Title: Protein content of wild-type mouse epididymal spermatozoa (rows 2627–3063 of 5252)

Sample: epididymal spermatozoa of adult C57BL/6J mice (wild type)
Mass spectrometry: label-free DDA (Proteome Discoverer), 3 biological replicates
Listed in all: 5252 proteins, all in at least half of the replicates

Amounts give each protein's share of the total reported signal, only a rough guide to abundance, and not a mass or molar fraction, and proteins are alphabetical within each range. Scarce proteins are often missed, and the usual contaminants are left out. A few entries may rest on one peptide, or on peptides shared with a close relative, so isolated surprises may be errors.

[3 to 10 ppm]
Gene name	Protein
1700018B08Rik	RIKEN cDNA 1700018B08 gene
4931429L15Rik	RIKEN cDNA 4931429L15 gene
4933424G06Rik	RIKEN cDNA 4933424G06 gene
9430069I07Rik	RIKEN cDNA 9430069I07 gene
A0AAQ4VMQ6	Cyclic nucleotide-binding domain-containing protein
Aacs	Acetoacetyl-CoA synthetase
Aarsd1	Alanyl-tRNA editing protein Aarsd1
Abca16	ATP-binding cassette, sub-family A member 16
Abcb10	ATP-binding cassette sub-family B member 10, mitochondrial
Abcb5	ATP-binding cassette sub-family B member 5
Abhd17b	Alpha/beta hydrolase domain-containing protein 17B
Acbd3	Golgi resident protein GCP60
Acot1	Acyl-coenzyme A thioesterase 1
Acp2	Lysosomal acid phosphatase
Acss1	Acetyl-coenzyme A synthetase 2-like, mitochondrial
Actr1b	Beta-centractin
Actrt2	Actin-related protein T2
Acyp2	Acylphosphatase-2
Adam25	ADAM metallopeptidase domain 25
Adam30	A disintegrin and metallopeptidase domain 30
Adi1	Acireductone dioxygenase
Aebp1	Adipocyte enhancer-binding protein 1
Agt	Angiotensinogen
Ahcyl1	S-adenosylhomocysteine hydrolase-like protein 1
Aig1	Androgen-induced gene 1 protein
Aldoc	Fructose-bisphosphate aldolase C
Alpl	Alkaline phosphatase, tissue-nonspecific isozyme
Amacr	Alpha-methylacyl-CoA racemase
Ank3	Ankyrin-3
Ankfy1	Rabankyrin-5
Ankrd45	Ankyrin repeat domain 45
Ano6	Anoctamin-6
Ap1s1	AP-1 complex subunit sigma-1A
Ap2s1	Adaptor-related protein complex 2, sigma 1 subunit
Ap3d1	AP-3 complex subunit delta-1
Arfip1	Arfaptin-1
Arhgef1	Rho guanine nucleotide exchange factor 1
Arl2	ADP-ribosylation factor-like protein 2
Arl9	ADP-ribosylation factor-like 9
Armc1	Armadillo repeat-containing protein 1
Armc10	Armadillo repeat-containing protein 10
Armc6	Armadillo repeat-containing protein 6
Armc8	Armadillo repeat-containing protein 8
Arpc5l	Actin-related protein 2/3 complex subunit 5-like protein
Aspscr1	Tether containing UBX domain for GLUT4
Atl2	Atlastin-2
Atp13a4	Cation-transporting ATPase
Atp1b1	Sodium/potassium-transporting ATPase subunit beta-1
Atp2b1	Plasma membrane calcium-transporting ATPase 1
Atp2b2	Calcium-transporting ATPase
Aup1	Lipid droplet-regulating VLDL assembly factor AUP1
Axdnd1	Axonemal dynein light chain domain-containing protein 1
Babam2	BRISC and BRCA1-A complex member 2
Banf1	Barrier-to-autointegration factor
Bcam	Basal cell adhesion molecule
Bcap29	B-cell receptor-associated protein 29
Bckdhb	2-oxoisovalerate dehydrogenase subunit beta, mitochondrial
Bckdk	Branched-chain alpha-ketoacid dehydrogenase kinase
Bclaf1	Bcl-2-associated transcription factor 1
Bola1	BolA-like protein 1
Btbd16	BTB/POZ domain-containing protein 16
Btf3l4	Transcription factor BTF3 homolog 4
Cacybp	Calcyclin-binding protein
Camk2d	calcium/calmodulin-dependent protein kinase
Camk2g	Calcium/calmodulin-dependent protein kinase type II subunit gamma
Capn5	Calpain-5
Casp3	Caspase-3
Cast	Calpastatin
Cbr2	Carbonyl reductase [NADPH] 2
Cbx3	Cbx3 protein
Ccdc124	Coiled-coil domain-containing protein 124
Ccdc33	Coiled-coil domain containing 33
Ccdc90b	Coiled-coil domain-containing protein 90B, mitochondrial
Cd34	Hematopoietic progenitor cell antigen CD34
Cd55b	Complement decay-accelerating factor transmembrane isoform
Cd82	CD82 antigen
Cdc5l	Cell division cycle 5-like protein
Cds1	Phosphatidate cytidylyltransferase 1
Cdv3	Protein CDV3
Cep192	Centrosomal protein 192
Cep290	Centrosomal protein of 290 kDa
Cfap100	Cilia- and flagella-associated protein 100
Cfap74	Cilia and flagella associated protein 74
Cfd	Complement factor D
Cfh	Complement factor H
Cfl2	Cofilin-2
Cgn	Cingulin
Chmp1b2	Charged multivesicular body protein 1B2
Chordc1	Cysteine and histidine-rich domain-containing protein 1
Cimap1c	Ciliary microtubule associated protein 1C
Cimip6	Ciliary microtubule inner protein 6
Cldn3	Claudin-3
Clec16a	Protein CLEC16A
Clic4	Chloride intracellular channel protein 4
Clptm1l	Lipid scramblase CLPTM1L
Cma1	Chymase 1, mast cell
Cnbd1	Cyclic nucleotide binding domain containing 1
Cnbp	Cellular nucleic acid binding protein
Cnn2	Calponin-2
Col12a1	Collagen alpha-1(XII) chain
Col6a5	Collagen, type VI, alpha 5
Cope	Coatomer subunit epsilon
Cops7a	COP9 signalosome complex subunit 7a
Cops7b	COP9 signalosome complex subunit 7b
Coro1b	Coronin-1B
Coro1c	Coronin-1C
Creg1	Protein CREG1
Crocc2	Ciliary rootlet coiled-coil protein 2
Crybg3	Beta-gamma crystallin domain containing 3
Csad	Cysteine sulfinic acid decarboxylase
Ctsl	Procathepsin L
Ctsz	Cathepsin Z
Cul4b	Cullin-4B
Cul5	Cullin-5
Cyp2d11	Cytochrome P450 2D11
D3Ertd751e	UPF0462 protein C4orf33 homolog
Dap3	Small ribosomal subunit protein mS29
Dcaf8	DDB1- and CUL4-associated factor 8
Dcn	Decorin
Dcst1	E3 ubiquitin-protein ligase DCST1
Dcst2	DC-STAMP domain-containing protein 2
Dctn2	Dynactin subunit 2
Ddx17	Probable ATP-dependent RNA helicase DDX17
Ddx19b	RNA helicase
Ddx21	Nucleolar RNA helicase 2
Ddx46	Probable ATP-dependent RNA helicase DDX46
Decr2	Peroxisomal 2,4-dienoyl-CoA reductase [(3E)-enoyl-CoA-producing]
Defb19	Beta-defensin 19
Defb33	Beta-defensin 33
Defb47	Beta-defensin 41
Dgka	Diacylglycerol kinase alpha
Dhrs7	Dehydrogenase/reductase 7
Diaph1	Diaphanous related formin 1
Dlg1	Disks large homolog 1
Dlg2	Disks large homolog 2
Dnah11	Dynein, axonemal, heavy chain 11
Dnajb1	DnaJ homolog subfamily B member 1
Dnajc5	DnaJ homolog subfamily C member 5
Dnase1	Deoxyribonuclease-1
Dpyd	Dihydropyrimidine dehydrogenase [NADP(+)]
Dync1li2	Dynein light intermediate chain
Echdc2	Enoyl-CoA hydratase domain-containing protein 2, mitochondrial
Eef1e1	Eukaryotic translation elongation factor 1 epsilon-1
Efcab10	EF-hand calcium-binding domain-containing protein 10
Efcab2	Dynein regulatory complex protein 8
Efcab8	WD repeat-containing protein on Y chromosome
Efl1	Elongation factor-like GTPase 1
Ehd4	EH domain-containing protein 4
Eif1a	Eukaryotic translation initiation factor 4C
Eif4a2	RNA helicase
Eif4b	Eukaryotic translation initiation factor 4B
Eif4g3	Eukaryotic translation initiation factor 4 gamma, 3
Eif5	Eukaryotic translation initiation factor 5
Emc3	ER membrane protein complex subunit 3
Enpp5	Ectonucleotide pyrophosphatase/phosphodiesterase family member 5
Entpd6	Ectonucleoside triphosphate diphosphohydrolase 6
Erlin1	Erlin-1
Ero1b	ERO1-like protein beta
Etf1	Eukaryotic peptide chain release factor subunit 1
F2	Prothrombin
Fah	Fumarylacetoacetase
Fam186a	Family with sequence similarity 186, member A
Fbxo36	F-box only protein 36
Fbxo44	F-box protein 44
Fdft1	Squalene synthase
Fermt2	Fermitin family homolog 2
Fetub	Fetuin-B
Fga	Fibrinogen alpha chain
Fgb	Fibrinogen beta chain
Fhit	Bis(5'-adenosyl)-triphosphatase
Fis1	Mitochondrial fission 1 protein
Fkbp8	Peptidyl-prolyl cis-trans isomerase FKBP8
Flacc1	Flagellum associated containing coiled-coil domains 1
Fndc8	Fibronectin type III domain-containing protein 8
Fnta	Protein farnesyltransferase/geranylgeranyltransferase type-1 subunit alpha
Folh1	Glutamate carboxypeptidase 2
Galnt7	N-acetylgalactosaminyltransferase 7
Gamt	Guanidinoacetate N-methyltransferase
Gatb	Glutamyl-tRNA(Gln) amidotransferase subunit B, mitochondrial
Gcat	2-amino-3-ketobutyrate coenzyme A ligase, mitochondrial
Gfm1	Elongation factor G, mitochondrial
Gfpt1	Glutamine--fructose-6-phosphate aminotransferase [isomerizing] 1
Gfus	GDP-L-fucose synthase
Gla	Alpha-galactosidase A
Glrx2	Glutaredoxin-2, mitochondrial
Glyr1	Cytokine-like nuclear factor N-PAC
Gm6370	Predicted gene 6370
Gm7073	Predicted gene 7073
Gmds	GDP-mannose 4,6 dehydratase
Gml	Glycosylphosphatidylinositol anchored molecule like
Gmppa	Mannose-1-phosphate guanylyltransferase regulatory subunit alpha
Gnai3	Guanine nucleotide-binding protein G(i) subunit alpha-3
Gpaa1	GPI-anchor transamidase component GPAA1
Gphn	Gephyrin
Grn	Progranulin
Gsk3b	Glycogen synthase kinase-3 beta
Gsta1	Glutathione S-transferase A1
Gzmf	Granzyme F
H2-K1	H-2 class I histocompatibility antigen, K-B alpha chain
H2bc1	Histone H2B type 1-A
Hacd2	Very-long-chain (3R)-3-hydroxyacyl-CoA dehydratase 2
Hdac11	Histone deacetylase 11
Hectd4	HECT domain E3 ubiquitin protein ligase 4
Herc1	HECT and RLD domain containing E3 ubiquitin protein ligase family member 1
Hmbs	Porphobilinogen deaminase
Hnrnpr	Heterogeneous nuclear ribonucleoprotein R
Hook3	Protein Hook homolog 3
Hpgd	15-hydroxyprostaglandin dehydrogenase [NAD(+)]
Hsdl1	Inactive hydroxysteroid dehydrogenase-like protein 1
Hspb6	Heat shock protein beta-6
Hsph1	Heat shock 105kDa/110kDa protein 1
Ier3ip1	Immediate early response 3-interacting protein 1
Igf2r	Cation-independent mannose-6-phosphate receptor
Iigp1	Interferon-inducible GTPase 1
Ilf3	Interleukin enhancer binding factor 3
Isoc1	Isochorismatase domain-containing protein 1
Itga7	Integrin alpha 7
Ivns1abp	Influenza virus NS1A-binding protein homolog
Kcmf1	E3 ubiquitin-protein ligase KCMF1
Kctd12	Potassium channel tetramerisation domain containing 12
Khdrbs1	KH domain-containing, RNA-binding, signal transduction-associated protein 1
Khsrp	Far upstream element-binding protein 2
Kif27	Kinesin-like protein KIF27
Lamtor1	Ragulator complex protein LAMTOR1
Lcn2	Neutrophil gelatinase-associated lipocalin
Lgmn	Legumain
Lhb	Luteinizing hormone beta
Lims2	LIM and senescent cell antigen-like-containing domain protein 2
Lipi	Lipase, member I
Lipt2	Octanoyl-[acyl-carrier-protein]:protein N-octanoyltransferase LIPT2, mitochondrial
Lnpep	Leucyl-cystinyl aminopeptidase
Lpcat3	Lysophospholipid acyltransferase 5
Luc7l2	Putative RNA-binding protein Luc7-like 2
Lyz2	Lysozyme C-2
Map2k2	Dual specificity mitogen-activated protein kinase kinase 2
Mapk1	Mitogen-activated protein kinase 1
Mapk3	Mitogen-activated protein kinase 3
Mapre1	Microtubule-associated protein RP/EB family member 1
Marcks	Myristoylated alanine-rich C-kinase substrate
Mcat	Malonyl-CoA-acyl carrier protein transacylase, mitochondrial
Mcee	Methylmalonyl-CoA epimerase, mitochondrial
Mcm4	DNA replication licensing factor MCM4
Mcpt4	Mast cell protease 4
Mdp1	Magnesium-dependent phosphatase 1
Meak7	MTOR-associated protein MEAK7
Mocs1	Molybdenum cofactor biosynthesis protein 1
Mospd2	Motile sperm domain containing 2
Mov10	Putative helicase MOV-10
Mpp1	55 kDa erythrocyte membrane protein
Mrc1	Macrophage mannose receptor 1
Mrpl1	Large ribosomal subunit protein uL1m
Mrpl37	Large ribosomal subunit protein mL37
Mrpl39	Large ribosomal subunit protein mL39
Mrpl43	Large ribosomal subunit protein mL43
Mrpl45	Large ribosomal subunit protein mL45
Mrps2	Small ribosomal subunit protein uS2m
Mrps22	Small ribosomal subunit protein mS22
Mrps23	Small ribosomal subunit protein mS23
Mrrf	Ribosome-recycling factor, mitochondrial
Mtatp6	ATP synthase F(0) complex subunit a
Naa15	N(alpha)-acetyltransferase 15, NatA auxiliary subunit
Naa25	N-alpha-acetyltransferase 25, NatB auxiliary subunit
Ndufaf5	Arginine-hydroxylase NDUFAF5, mitochondrial
Ndufaf7	Protein arginine methyltransferase NDUFAF7, mitochondrial
Ndufb1	NADH dehydrogenase [ubiquinone] 1 beta subcomplex subunit 1
Nedd4	E3 ubiquitin-protein ligase NEDD4
Nhej1	Non-homologous end-joining factor 1
Npl	N-acetylneuraminate lyase
Nrbp1	Nuclear receptor binding protein 1
Nsun7	NOL1/NOP2/Sun domain family, member 7
Nt5c	5'(3')-deoxyribonucleotidase, cytosolic type
Nub1	NEDD8 ultimate buster 1
Nudt12	NAD-capped RNA hydrolase NUDT12
Nudt19	Acyl-coenzyme A diphosphatase NUDT19
Nup133	Nuclear pore complex protein Nup133
Obscn	Obscurin, cytoskeletal calmodulin and titin-interacting RhoGEF
Orm1	Alpha-1-acid glycoprotein 1
Os9	Protein OS-9
Osbp	Oxysterol-binding protein 1
Pacsin2	Protein kinase C and casein kinase substrate in neurons protein 2
Padi4	Protein-arginine deiminase type-4
Paox	Peroxisomal N(1)-acetyl-spermine/spermidine oxidase
Pate1	Prostate and testis expressed 1
Pcm1	Pericentriolar material 1 protein
Pcsk6	Proprotein convertase subtilisin/kexin type 6
Pdap1	28 kDa heat- and acid-stable phosphoprotein
Pdlim3	PDZ and LIM domain protein 3
Pdxp	Chronophin
Pdzd8	PDZ domain-containing protein 8
Pecr	Peroxisomal trans-2-enoyl-CoA reductase
Penk	Proenkephalin-A
Pex14	Peroxisomal membrane protein PEX14
Pfas	Phosphoribosylformylglycinamidine synthase
Pfn5	Profilin
Pgm2	Phosphopentomutase
Phyh	Phytanoyl-CoA dioxygenase, peroxisomal
Pip4k2c	Phosphatidylinositol 5-phosphate 4-kinase type-2 gamma
Pisd	Phosphatidylserine decarboxylase proenzyme, mitochondrial
Plpbp	Pyridoxal phosphate homeostasis protein
Pmm2	Phosphomannomutase 2
Pon2	Serum paraoxonase/arylesterase 2
Ppm1l	Protein phosphatase 1L
Ppp2r5d	Serine/threonine-protein phosphatase 2A 56 kDa regulatory subunit
Praf2	PRA1 family protein 2
Prok2	Prokineticin-2
Prr12	Proline-rich protein 12
Prss37	Probable inactive serine protease 37
Prss59	1700074P13Rik protein
Prss8	Prostasin
Psen1	Presenilin-1
Psmb10	Proteasome subunit beta type-10
Ptgfrn	Prostaglandin F2 receptor negative regulator
Ptgr3	Prostaglandin reductase-3
Ptpn11	Tyrosine-protein phosphatase non-receptor type 11
Q80WR5	UPF0688 protein C1orf174 homolog
Q8VE95	UPF0598 protein C8orf82 homolog
Q9CPS8	Small membrane A-kinase anchor protein
Rab2b	Ras-related protein Rab-2B
Rab35	Ras-related protein Rab-35
Rab6b	Ras-related protein Rab-6B
Rabac1	PRA1 family protein
Rabep1	Rab GTPase-binding effector protein 1
Rabif	Guanine nucleotide exchange factor MSS4
Rbm8a	RNA-binding protein 8A
Rbmx	RNA binding motif protein, X chromosome
Rbp1	Retinol-binding protein 1
Rcn3	Reticulocalbin 3, EF-hand calcium binding domain
Rnase13	Probable inactive ribonuclease-like protein 13
Rpgr	Retinitis pigmentosa GTPase regulator
Rpl34	Large ribosomal subunit protein eL34
Rps27l	Small ribosomal subunit protein eS27-like
RtcA	RNA 3'-terminal phosphate cyclase
S100a16	Protein S100-A16
Sardh	Sarcosine dehydrogenase, mitochondrial
Sbds	Ribosome maturation protein SBDS
Scarb2	Lysosome membrane protein 2
Scfd2	Sec1 family domain-containing protein 2
Sec24d	SEC24 homolog D, COPII coat complex component
Senp8	Sentrin-specific protease 8
Septin4	Septin 4
Septin9	Septin-9
Serbp1	Serpine1 mRNA binding protein 1
Serpinb1a	Leukocyte elastase inhibitor A
Serpinb6b	NK13
Serpinb9	Leukocyte elastase inhibitor
Sigmar1	Sigma non-opioid intracellular receptor 1
Skic8	Superkiller complex protein 8
Slc25a37	Mitoferrin-1
Slc35f2	Solute carrier family 35 member F2
Slc47a2	Multidrug and toxin extrusion protein 2
Slco2a1	Solute carrier organic anion transporter family member 2A1
Smarca5	SWI/SNF-related matrix-associated actin-dependent regulator of chromatin subfamily A member 5
Smarcb1	SWI/SNF-related matrix-associated actin-dependent regulator of chromatin subfamily B member 1
Smc1a	Structural maintenance of chromosomes protein 1A
Smc1b	Structural maintenance of chromosomes protein 1B
Smg1	Serine/threonine-protein kinase SMG1
Smpdl3a	Cyclic GMP-AMP phosphodiesterase SMPDL3A
Snrnp40	U5 small nuclear ribonucleoprotein 40 kDa protein
Snrpa1	U2 small nuclear ribonucleoprotein A'
Snx3	Sorting nexin-3
Spaca7	Sperm acrosome-associated protein 7
Spaca7b	Sperm acrosome associated 7B
Spag11b	Sperm-associated antigen 11B
Spag8	Sperm-associated antigen 8
Spag9	C-Jun-amino-terminal kinase-interacting protein 4
Spart	Spartin
Spata31d1a	Spermatogenesis associated 31 subfamily D, member 1A
Spata4	Spermatogenesis-associated protein 4
Spata45	Spermatogenesis-associated protein 45
Spmip11	Sperm microtubule inner protein 11
Spmip2	Sperm microtubule inner protein 2
Spmip9	Protein SPMIP9
Sri	Sorcin
Srm	Spermidine synthase
Srp72	Signal recognition particle subunit SRP72
Srp9	Signal recognition particle 9 kDa protein
Srpk1	SRSF protein kinase 1
Srsf2	Serine/arginine-rich splicing factor 2
Ssrp1	FACT complex subunit SSRP1
Stard5	StAR-related lipid transfer protein 5
Stat3	Signal transducer and activator of transcription 3
Stat5a	Signal transducer and activator of transcription 5A
Stkld1	Serine/threonine kinase-like domain-containing protein STKLD1
Stpg1	O(6)-methylguanine-induced apoptosis 2
Stpg4	Protein STPG4
Stx18	Syntaxin-18
Sult1c2	Sulfotransferase 1C2
Syn2	Synapsin-2
Tacstd2	Tumor-associated calcium signal transducer 2
Tardbp	TAR DNA-binding protein 43
Tars1	Threonine--tRNA ligase 1, cytoplasmic
Tars2	Threonine--tRNA ligase, mitochondrial
Tcte1	Dynein regulatory complex subunit 5
Tctn1	Tectonic-1
Tes	Testin
Tex24	Protein Tex24
Tex26	Testis-expressed protein 26
Tex264	Testis-expressed protein 264 homolog
Tha1	L-threonine aldolase
Tm9sf1	Transmembrane 9 superfamily member
Tmbim6	Transmembrane BAX inhibitor motif containing 6
Tmbim7	Transmembrane BAX inhibitor motif containing 7
Tmc5	Transmembrane channel-like protein 5
Tmc7	Transmembrane channel-like protein 7
Tmem109	Transmembrane protein 109
Tmem214	Transmembrane protein 214
Tmem239	Transmembrane protein 239
Tmem53	Transmembrane protein 53
Tnfaip2	Tumor necrosis factor alpha-induced protein 2
Tnpo1	Transportin-1
Tor1aip1	Torsin-1A-interacting protein 1
Tp53bp1	TP53-binding protein 1
Tpd52	Tumor protein D52
Tpm4	Tropomyosin alpha-4 chain
Tpmt	Thiopurine S-methyltransferase
Tpte	Transmembrane phosphatase with tensin homology
Tra2b	Transformer 2 beta
Trabd	TraB domain-containing protein
Tsga13	Testis-specific gene 13 protein
Ttc29	Tetratricopeptide repeat protein 29
Tuba1a	Tubulin alpha-1A chain
Tubb2a	Tubulin beta-2A chain
Tusc3	Dolichyl-diphosphooligosaccharide--protein glycosyltransferase subunit TUSC3
Ube2i	Ubiquitin-conjugating enzyme E2I
Ubtf	Upstream binding transcription factor, RNA polymerase I
Vtn	Vitronectin
Was	Actin nucleation-promoting factor WAS
Wdr82	WD repeat-containing protein 82
Yif1b	Protein YIF1B
Yipf3	Protein YIPF3
Yipf4	Protein YIPF4
Yrdc	Threonylcarbamoyl-AMP synthase
Zbtb8os	Protein archease
Zdbf2	DBF4-type zinc finger-containing protein 2 homolog
Zdhhc19	Palmitoyltransferase
Zfp560	Zinc finger protein 560
Zw10	Centromere/kinetochore protein zw10 homolog